Mus musculus Tarbp1 tRNA (guanosine(18)-2'-O)-methyltransferase TARBP1 [E9Q368]

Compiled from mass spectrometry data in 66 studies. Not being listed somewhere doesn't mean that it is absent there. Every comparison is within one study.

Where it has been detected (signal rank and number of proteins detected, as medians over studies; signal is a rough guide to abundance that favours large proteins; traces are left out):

Th17 cells | rank 770 of 6000 (1 study)
B cells | rank 940 of 7500 (1 study)
pre-B cells | rank 740 of 3100 (1 study)
Ba/F3 cells | rank 1300 of 4900 (3 studies, 1200 to 1900)
Hoxb8-derived neutrophils | rank 1300 of 3900 (1 study)
ML-1 cells | rank 1800 of 7000 (1 study)
CD8+ T cells | rank 2100 of 7200 (4 studies, 1700 to 3000)
LM3 cells | rank 2000 of 5800 (1 study)
anterior presomitic mesoderm | rank 2300 of 7500 (1 study)
somites | rank 2500 of 7500 (1 study)
lymph node T cells | rank 2500 of 7000 (1 study)
bone marrow monocytes | rank 1900 of 4100 (1 study)
posterior presomitic mesoderm | rank 2600 of 7400 (1 study)
blood progenitor cells | rank 3000 of 8300 (1 study)
activated B cells | rank 2900 of 7800 (2 studies, 2800 to 3000)
embryo | rank 2600 of 5700 (1 study)
spinal cord macrophages | rank 3300 of 8400 (1 study)
cytotoxic T cells | rank 3000 of 6600 (5 studies, 2800 to 3100)
brain endothelial cells | rank 3100 of 7200 (1 study)
intestinal crypts | rank 2400 of 4100 (1 study)
pancreas | rank 2800 of 5300 (2 studies, 1300 to 4200)
head | rank 2900 of 5800 (1 study)
Hoxb8 progenitor cells | rank 2700 of 4800 (1 study)
gonadal white adipocytes | rank 3600 of 7600 (1 study)
Th2 cells | rank 3600 of 7200 (2 studies, 3300 to 3800)
CD4+ T cells | rank 3500 of 6600 (2 studies, 3200 to 3800)
embryonic stem cells | rank 3100 of 5000 (7 studies, 2100 to 4000)
LLC cells | rank 3200 of 5500 (1 study)
IMG microglial cells | rank 4000 of 8100 (1 study)
AML cells | rank 3400 of 5600 (1 study)
calvaria | rank 3200 of 4600 (1 study)
iKras PDAC cells | rank 3400 of 5100 (1 study)
femur | rank 3700 of 6200 (1 study)
forearm bone | rank 3800 of 6400 (1 study)
BV-2 cells | rank 4000 of 7100 (2 studies, 3200 to 4800)
T cells | rank 3800 of 6100 (1 study)
gastruloids | rank 3500 of 5000 (1 study)
pelvis | rank 3900 of 6100 (1 study)
primary myoblasts | rank 4100 of 6000 (1 study)
embryonic fibroblasts | rank 4600 of 7300 (4 studies, 2800 to 6100)
thymus | rank 4800 of 8000 (1 study)
peritoneal macrophages | rank 4500 of 6800 (1 study)
bone marrow inflammatory monocytes | rank 4600 of 6700 (1 study)
microglia | rank 5100 of 7400 (1 study)
hepatoma cells | rank 5600 of 8600 (1 study)

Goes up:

activated vs naive — primary B cells from mouse lymph nodes — 12× (n=3)
LPS and IL-4 (24 h) vs naive — CD19+ B cells sorted from lymph nodes of adult C57BL/6 mice — 5.5× (n=3)
anti-CD40 (40 h) vs naive — B cells purified from lymph nodes of adult C57BL/6 mice — 4.5× (n=3)
anti-CD40 + IL-4 (40 h) vs naive — B cells purified from lymph nodes of adult C57BL/6 mice — 7.7× (n=3)
anti-IgM (40 h) vs naive — B cells purified from lymph nodes of adult C57BL/6 mice — 15× (n=3)
anti-IgM + anti-CD40 (40 h) vs naive — B cells purified from lymph nodes of adult C57BL/6 mice — 16× (n=3); this study has 2 more such comparisons
CD3/CD28 activation for 24 h vs non-stimulated, empty vector — primary CD4+ T cells from mice transduced with an empty vector — 1.8× (n=4)
CD3/CD28 activation for 48 h vs non-stimulated, empty vector — primary CD4+ T cells from mice transduced with an empty vector — 2× (n=4)
CD3/CD28 stimulation for 48 h vs not stimulated, Foxk1 knockout — CD8+ T cells from wild-type mice — 3.6× (n=4)
day 3 vs day 0 of reprogramming, wild-type — mouse embryonic fibroblasts and early iPSC colonies during reprogramming with Yamanaka factors — 2.6× (n=3)
Klhl13 and Dusp9 heterozygous deletion vs XX wild type — female 1.8 XX mouse embryonic stem cells — 1.6× (n=6)
day 4 neutrophils vs day 0 progenitors, control cells — neutrophils differentiated from mouse Hoxb8 cells for 4 days vs mouse Hoxb8 cell-derived progenitors, before differentiation — 2.9× (n=3)
wild-type Citrobacter rodentium infection vs uninfected — intestinal epithelial cells isolated from the colon of mice — 1.3× (n=2)
4 weeks vs 1 week of age — kidney of C57BL/6J mice — 1.9× (n=10)
24 h activation with anti-CD3/CD28 vs resting, young mice — naive CD4+ T cells purified from spleens of mice — quantified only in young activated (n=3)

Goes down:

rapamycin vs no rapamycin, both with anti-IgM + anti-CD40 + IL-4 — primary B cells from mouse lymph nodes, activated in culture — 1.7× (n=3)
CYLD-deficient vs wild-type, day 3 of reprogramming — mouse embryonic fibroblasts and early iPSC colonies during reprogramming with Yamanaka factors — 1.9× (n=3)
IgE and IL-4 vs untreated — cultured primary mouse mast cells — 2.2× (n=4)
IL-4 and IL-33 vs untreated — cultured primary mouse mast cells — 1.7× (n=4)

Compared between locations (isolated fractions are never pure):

MoVes vs large EVs — extracellular vesicles from mouse 4T1 breast cancer cells — 2.5× lower (n=3)
CD11b-high vs CD11b-low precursors, both from control mice — Mus musculus bone marrow monocytes — 2.1× lower (n=4)